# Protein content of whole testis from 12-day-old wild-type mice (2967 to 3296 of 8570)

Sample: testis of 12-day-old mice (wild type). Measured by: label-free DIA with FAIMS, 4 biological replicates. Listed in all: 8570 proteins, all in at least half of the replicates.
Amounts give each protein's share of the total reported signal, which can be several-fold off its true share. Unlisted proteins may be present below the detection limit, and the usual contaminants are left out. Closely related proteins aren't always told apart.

2967. Chordc1 [Q9D1P4] — 43 ppm
2968. Plxnb2 [B2RXS4] — 43 ppm
2969. Reep1 [Q8BGH4] — 43 ppm
2970. Plcb3 [P51432] — 43 ppm
2971. Mtfr1l [Q9CWE0] — 43 ppm
2972. Fam98a [Q3TJZ6] — 43 ppm
2973. Pgap1 [Q3UUQ7] — 43 ppm
2974. Jam3 [Q9D8B7] — 43 ppm
2975. Vps18 [Q8R307] — 43 ppm
2976. Snap29 [Q9ERB0] — 43 ppm
2977. Ube2b [P63147] — 43 ppm
2978. Anapc2 [Q8BZQ7] — 43 ppm
2979. Tmx4 [Q8C0L0] — 43 ppm
2980. Vwa8 [Q8CC88] — 43 ppm
2981. Nceh1 [Q8BLF1] — 43 ppm
2982. Sars2 [Q9JJL8] — 43 ppm
2983. Tbk1 [Q9WUN2] — 43 ppm
2984. Ctc1 [Q5SUQ9] — 43 ppm
2985. Ccdc22 [Q9JIG7] — 43 ppm
2986. Palm [Q9Z0P4] — 43 ppm
2987. Itih3 [Q61704] — 43 ppm
2988. Sde2 [Q8K1J5] — 43 ppm
2989. Gfm1 [Q8K0D5] — 43 ppm
2990. Dhx29 [Q6PGC1] — 43 ppm
2991. Tbc1d9b [Q5SVR0] — 43 ppm
2992. Pdlim1 [O70400] — 43 ppm
2993. Ndufa3 [Q9CQ91] — 43 ppm
2994. Dnph1 [Q80VJ3] — 42 ppm
2995. Pnpt1 [Q8K1R3] — 42 ppm
2996. Nfyc [P70353] — 42 ppm
2997. Naa12 [Q9CQX6] — 42 ppm
2998. Nek7 [Q9ES74] — 42 ppm
2999. Mpc1 [P63030] — 42 ppm
3000. Cog4 [Q8R1U1] — 42 ppm
3001. Polr2d [Q9D7M8] — 42 ppm
3002. Zcchc8 [Q9CYA6] — 42 ppm
3003. Chd8 [Q09XV5] — 42 ppm
3004. Las1l [A2BE28] — 42 ppm
3005. Gpcpd1 [Q8C0L9] — 42 ppm
3006. Lactb [Q9EP89] — 42 ppm
3007. Polb [Q8K409] — 42 ppm
3008. LRWD1 [Q8BUI3] — 42 ppm
3009. Spats2 [Q8K1N4] — 42 ppm
3010. Armc8 [Q9DBR3] — 42 ppm
3011. Paf1 [Q8K2T8] — 42 ppm
3012. Map7d2 [A2AG50] — 42 ppm
3013. Nxt2 [Q3UNA4] — 42 ppm
3014. Kif21a [Q9QXL2] — 42 ppm
3015. Thbd [P15306] — 42 ppm
3016. Dnm3 [Q8BZ98] — 42 ppm
3017. Wdr82 [Q8BFQ4] — 42 ppm
3018. Ppp1r12c [Q3UMT1] — 42 ppm
3019. Man2b1 [O09159] — 42 ppm
3020. Rnf7 [Q9WTZ1] — 42 ppm
3021. Ubr1 [O70481] — 42 ppm
3022. Pank4 [Q80YV4] — 42 ppm
3023. Tars2 [Q3UQ84] — 42 ppm
3024. Rabac1 [Q9Z0S9] — 42 ppm
3025. Ube2v2 [Q9D2M8] — 42 ppm
3026. Atg7 [Q9D906] — 42 ppm
3027. Cryzl1 [Q921W4] — 42 ppm
3028. Eif2s3x [Q9Z0N1] — 42 ppm
3029. Mrpl37 [Q921S7] — 42 ppm
3030. Dguok [Q9QX60] — 42 ppm
3031. Efemp1 [Q8BPB5] — 42 ppm
3032. Nup37 [Q9CWU9] — 42 ppm
3033. Abr [Q5SSL4] — 42 ppm
3034. Spag9 [Q58A65] — 42 ppm
3035. Ciao2b [Q9D187] — 42 ppm
3036. Hmox1 [P14901] — 42 ppm
3037. Hectd1 [Q69ZR2] — 42 ppm
3038. Vbp1 [P61759] — 42 ppm
3039. Naa25 [Q8BWZ3] — 42 ppm
3040. Pi4ka [E9Q3L2] — 42 ppm
3041. Rnaseh2b [Q80ZV0] — 42 ppm
3042. Mrpl47 [Q8K2Y7] — 42 ppm
3043. Ugt1a6 [Q64435] — 42 ppm
3044. Rai14 [Q9EP71] — 42 ppm
3045. Scpep1 [Q920A5] — 42 ppm
3046. Wdr91 [Q7TMQ7] — 42 ppm
3047. Cabin1 [G3X8Q1] — 42 ppm
3048. Tmem19 [Q91W52] — 42 ppm
3049. Nubp2 [Q9R061] — 42 ppm
3050. Sycp2 [Q9CUU3] — 41 ppm
3051. Snca [O55042] — 41 ppm
3052. Trappc6b [Q9D289] — 41 ppm
3053. Sirt1 [Q923E4] — 41 ppm
3054. Ncapg2 [Q6DFV1] — 41 ppm
3055. Ifitm3 [Q9CQW9] — 41 ppm
3056. Arfgap3 [Q9D8S3] — 41 ppm
3057. Trmt2a [Q8BNV1] — 41 ppm
3058. Ube2q2 [Q8K2Z8] — 41 ppm
3059. Timm10 [P62073] — 41 ppm
3060. Isca2 [Q9DCB8] — 41 ppm
3061. Ppm1b [P36993] — 41 ppm
3062. Setx [A2AKX3] — 41 ppm
3063. Srrm1 [Q52KI8] — 41 ppm
3064. Txlng [Q8BHN1] — 41 ppm
3065. Arl6ip1 [Q9JKW0] — 41 ppm
3066. Rexo2 [Q9D8S4] — 41 ppm
3067. Rnf20 [Q5DTM8] — 41 ppm
3068. Hmgcl [P38060] — 41 ppm
3069. Cc2d1a [Q8K1A6] — 41 ppm
3070. Dbn1 [Q9QXS6] — 41 ppm
3071. Trappc8 [A0A286YCX6] — 41 ppm
3072. Polr3f [Q921X6] — 41 ppm
3073. Gabpb2 [P81069] — 41 ppm
3074. Slu7 [Q8BHJ9] — 41 ppm
3075. Crip2 [Q9DCT8] — 41 ppm
3076. Trim33 [Q99PP7] — 41 ppm
3077. Stk38 [Q91VJ4] — 41 ppm
3078. Ppox [P51175] — 41 ppm
3079. Mfap1a/Mfap1b [C0HKD8] — 41 ppm
3080. Ciao1 [Q99KN2] — 41 ppm
3081. Cldn11 [Q60771] — 41 ppm
3082. Rmdn2 [Q8BSE0] — 41 ppm
3083. Pex11b [Q9Z210] — 41 ppm
3084. Tial1 [P70318] — 41 ppm
3085. Hsbp1 [Q9CQZ1] — 41 ppm
3086. Fbxo6 [Q9QZN4] — 41 ppm
3087. Ghitm [Q91VC9] — 41 ppm
3088. Pop1 [Q8K205] — 41 ppm
3089. Pias2 [Q8C5D8] — 41 ppm
3090. Grsf1 [Q8C5Q4] — 41 ppm
3091. Acox1 [Q9R0H0] — 41 ppm
3092. Rexo4 [Q6PAQ4] — 41 ppm
3093. Tom1 [O88746] — 41 ppm
3094. Mgat2 [Q921V5] — 41 ppm
3095. Pecr [Q99MZ7] — 41 ppm
3096. Rprd2 [Q6NXI6] — 41 ppm
3097. Coq7 [P97478] — 41 ppm
3098. Mettl13 [Q91YR5] — 40 ppm
3099. Trim47 [Q8C0E3] — 40 ppm
3100. Bpnt2 [Q80V26] — 40 ppm
3101. Mrpl39 [Q9JKF7] — 40 ppm
3102. Ufsp2 [Q99K23] — 40 ppm
3103. H2bw2 [Q9DAB5] — 40 ppm
3104. Vps33a [Q9D2N9] — 40 ppm
3105. Rpe [Q8VEE0] — 40 ppm
3106. Coasy [Q9DBL7] — 40 ppm
3107. Chchd10 [Q7TNL9] — 40 ppm
3108. Ppil3 [Q9D6L8] — 40 ppm
3109. Abcb10 [Q9JI39] — 40 ppm
3110. Dnajc24 [Q91ZF0] — 40 ppm
3111. Egln1 [Q91YE3] — 40 ppm
3112. Tns3 [Q5SSZ5] — 40 ppm
3113. Tbcel [Q8C5W3] — 40 ppm
3114. F8a1 [Q00558] — 40 ppm
3115. Wdr11 [Q8K1X1] — 40 ppm
3116. Haus6 [Q6NV99] — 40 ppm
3117. Thoc7 [Q7TMY4] — 40 ppm
3118. Ttc5 [Q99LG4] — 40 ppm
3119. Rbm10 [Q99KG3] — 40 ppm
3120. Cep43 [Q66JX5] — 40 ppm
3121. Prp4k [Q61136] — 40 ppm
3122. Ak1 [Q9R0Y5] — 40 ppm
3123. Rasa3 [Q60790] — 40 ppm
3124. Rab8b [P61028] — 40 ppm
3125. Stat5b [P42232] — 40 ppm
3126. Stn1 [Q8K2X3] — 40 ppm
3127. Dpm3 [Q9D1Q4] — 40 ppm
3128. Pdpk1 [Q9Z2A0] — 40 ppm
3129. Trp53i11 [Q4QQM4] — 40 ppm
3130. Bola1 [Q9D8S9] — 40 ppm
3131. Gnpnat1 [Q9JK38] — 40 ppm
3132. Slc39a7 [Q31125] — 40 ppm
3133. Dnajb6 [O54946] — 40 ppm
3134. Prim1 [P20664] — 40 ppm
3135. Dtd2 [Q8BHA3] — 40 ppm
3136. Srgap2 [Q91Z67] — 40 ppm
3137. Lnpk [Q7TQ95] — 40 ppm
3138. Fyn [P39688] — 40 ppm
3139. Col14a1 [Q80X19] — 40 ppm
3140. Rab12 [P35283] — 40 ppm
3141. Prkdc [P97313] — 40 ppm
3142. Ahctf1 [Q8CJF7] — 40 ppm
3143. Med19 [Q8C1S0] — 40 ppm
3144. Mrps22 [Q9CXW2] — 40 ppm
3145. Islr [Q6GU68] — 40 ppm
3146. Gnl3 [Q8CI11] — 40 ppm
3147. Mapkapk2 [P49138] — 40 ppm
3148. Adi1 [Q99JT9] — 39 ppm
3149. Urb1 [Q571H0] — 39 ppm
3150. Mtmr3 [Q8K296] — 39 ppm
3151. H2-Q7 [P14429] — 39 ppm
3152. Mark2 [Q05512] — 39 ppm
3153. Med17 [Q8VCD5] — 39 ppm
3154. Pin4 [Q9CWW6] — 39 ppm
3155. Tex14 [Q7M6U3] — 39 ppm
3156. Golga3 [P55937] — 39 ppm
3157. Coa7 [Q921H9] — 39 ppm
3158. Cacna2d1 [O08532] — 39 ppm
3159. Imp4 [Q8VHZ7] — 39 ppm
3160. Ube2g2 [P60605] — 39 ppm
3161. Hdgfl3 [Q9JMG7] — 39 ppm
3162. Dars2 [Q8BIP0] — 39 ppm
3163. Ercc2 [O08811] — 39 ppm
3164. Ppil2 [Q9D787] — 39 ppm
3165. Rbm46 [P86049] — 39 ppm
3166. Exoc4 [O35382] — 39 ppm
3167. Mecr [Q9DCS3] — 39 ppm
3168. Rnaset2a/Rnaset2b [C0HKG5] — 39 ppm
3169. Nt5dc3 [Q3UHB1] — 39 ppm
3170. Smap2 [Q7TN29] — 39 ppm
3171. Usp34 [Q6ZQ93] — 39 ppm
3172. Mrpl15 [Q9CPR5] — 39 ppm
3173. Dock11 [A2AF47] — 39 ppm
3174. Nsdhl [Q9R1J0] — 39 ppm
3175. Gpn3 [Q9D3W4] — 39 ppm
3176. Camkk2 [Q8C078] — 39 ppm
3177. Cfap36 [Q8C6E0] — 39 ppm
3178. Cpe [Q00493] — 39 ppm
3179. Ddx54 [Q8K4L0] — 39 ppm
3180. Cavin3 [Q91VJ2] — 39 ppm
3181. Glb1 [P23780] — 39 ppm
3182. Naa30 [Q8CES0] — 39 ppm
3183. Taf2 [Q8C176] — 39 ppm
3184. Nt5dc1 [Q8C5P5] — 39 ppm
3185. Ecsit [Q9QZH6] — 39 ppm
3186. Irf3 [P70671] — 39 ppm
3187. Otud6a [Q6IE21] — 39 ppm
3188. Gstk1 [Q9DCM2] — 39 ppm
3189. Bzw2 [Q91VK1] — 39 ppm
3190. Cr1l [Q64735] — 39 ppm
3191. Riok3 [Q9DBU3] — 39 ppm
3192. Llgl1 [Q80Y17] — 39 ppm
3193. Med1 [Q925J9] — 39 ppm
3194. Rnf40 [Q3U319] — 39 ppm
3195. Ctbp2 [P56546] — 39 ppm
3196. Exoc2 [Q9D4H1] — 38 ppm
3197. Vamp3 [P63024] — 38 ppm
3198. Epn1 [Q80VP1] — 38 ppm
3199. Ndufa11 [Q9D8B4] — 38 ppm
3200. Cpd [O89001] — 38 ppm
3201. Anxa3 [O35639] — 38 ppm
3202. Vps36 [Q91XD6] — 38 ppm
3203. Lemd3 [Q9WU40] — 38 ppm
3204. Rab11fip1 [Q9D620] — 38 ppm
3205. Krr1 [Q8BGA5] — 38 ppm
3206. G6pc3 [Q6NSQ9] — 38 ppm
3207. Rab4a [P56371] — 38 ppm
3208. Acad11 [Q80XL6] — 38 ppm
3209. Rnf213 [E9Q555] — 38 ppm
3210. Zdhhc13 [Q9CWU2] — 38 ppm
3211. Col15a1 [O35206] — 38 ppm
3212. Cip2a [Q8BWY9] — 38 ppm
3213. Cygb [Q9CX80] — 38 ppm
3214. Serpina1e [Q00898] — 38 ppm
3215. Atp6v1c1 [Q9Z1G3] — 38 ppm
3216. Nvl [Q9DBY8] — 38 ppm
3217. Ndufaf1 [Q9CWX2] — 38 ppm
3218. Ints10 [Q8K2A7] — 38 ppm
3219. Clcc1 [Q99LI2] — 38 ppm
3220. Dock1 [Q8BUR4] — 38 ppm
3221. Stam [P70297] — 38 ppm
3222. Bcas2 [Q9D287] — 38 ppm
3223. Wnk3 [Q80XP9] — 38 ppm
3224. Plcg1 [Q62077] — 38 ppm
3225. Pih1d1 [Q9CQJ2] — 38 ppm
3226. Use1 [Q9CQ56] — 38 ppm
3227. Plin1 [Q8CGN5] — 38 ppm
3228. Rpap1 [Q80TE0] — 38 ppm
3229. Slc12a9 [Q99MR3] — 38 ppm
3230. Selenot [P62342] — 38 ppm
3231. Tex19.2 [Q9D5S1] — 38 ppm
3232. Exoc7 [O35250] — 38 ppm
3233. Shbg [P97497] — 38 ppm
3234. Washc5 [Q8C2E7] — 38 ppm
3235. Xpo4 [Q9ESJ0] — 38 ppm
3236. Cfh [P06909] — 38 ppm
3237. Ndufb7 [Q9CR61] — 38 ppm
3238. Osbpl8 [B9EJ86] — 38 ppm
3239. Ncoa2 [Q61026] — 38 ppm
3240. Myl6b [Q8CI43] — 38 ppm
3241. Gdpd1 [Q9CRY7] — 38 ppm
3242. Exoc1 [Q8R3S6] — 38 ppm
3243. Smpx [Q9DC77] — 38 ppm
3244. Med4 [Q9CQA5] — 38 ppm
3245. Tln2 [Q71LX4] — 38 ppm
3246. Nop14 [Q8R3N1] — 38 ppm
3247. Pik3c2a [Q61194] — 38 ppm
3248. Rdh11 [Q9QYF1] — 38 ppm
3249. Sts [P50427] — 38 ppm
3250. Bphl [Q8R164] — 38 ppm
3251. Kntc1 [Q8C3Y4] — 38 ppm
3252. Nudcd3 [Q8R1N4] — 38 ppm
3253. Sema7a [Q9QUR8] — 38 ppm
3254. Casp3 [P70677] — 37 ppm
3255. Clec3b [P43025] — 37 ppm
3256. Nkiras2 [Q9CR56] — 37 ppm
3257. Ncapg [E9PWG6] — 37 ppm
3258. Cc2d1b [Q8BRN9] — 37 ppm
3259. Aldh1l1 [Q8R0Y6] — 37 ppm
3260. Pls1 [Q3V0K9] — 37 ppm
3261. Esf1 [Q3V1V3] — 37 ppm
3262. Tomm5 [B1AXP6] — 37 ppm
3263. Exoc3 [Q6KAR6] — 37 ppm
3264. Ermp1 [Q3UVK0] — 37 ppm
3265. Pwp1 [Q99LL5] — 37 ppm
3266. Galnt2 [Q6PB93] — 37 ppm
3267. Setdb1 [O88974] — 37 ppm
3268. Thnsl1 [Q8BH55] — 37 ppm
3269. Reep2 [Q8VCD6] — 37 ppm
3270. Pcnt [P48725] — 37 ppm
3271. Recql [Q9Z129] — 37 ppm
3272. Caprin2 [Q05A80] — 37 ppm
3273. Thada [A8C756] — 37 ppm
3274. Itsn2 [Q9Z0R6] — 37 ppm
3275. Morc3 [F7BJB9] — 37 ppm
3276. Ufc1 [Q9CR09] — 37 ppm
3277. Ptp4a2 [O70274] — 37 ppm
3278. Abhd16a [Q9Z1Q2] — 37 ppm
3279. Nup214 [Q80U93] — 37 ppm
3280. Slirp [Q9D8T7] — 37 ppm
3281. Bin1 [O08539] — 37 ppm
3282. Vps45 [P97390] — 37 ppm
3283. Sec16a [E9QAT4] — 37 ppm
3284. Hexim1 [Q8R409] — 37 ppm
3285. Amacr [O09174] — 37 ppm
3286. Irf2bp2 [E9Q1P8] — 37 ppm
3287. Dnttip2 [Q8R2M2] — 37 ppm
3288. Nol6 [Q8R5K4] — 37 ppm
3289. Exosc9 [Q9JHI7] — 37 ppm
3290. Dctn4 [Q8CBY8] — 37 ppm
3291. Cdk4 [P30285] — 37 ppm
3292. Nrk [Q9R0G8] — 37 ppm
3293. Slc29a1 [Q9JIM1] — 37 ppm
3294. Mark3 [Q03141] — 37 ppm
3295. Bub1 [O08901] — 37 ppm
3296. Ndufaf2 [Q59J78] — 37 ppm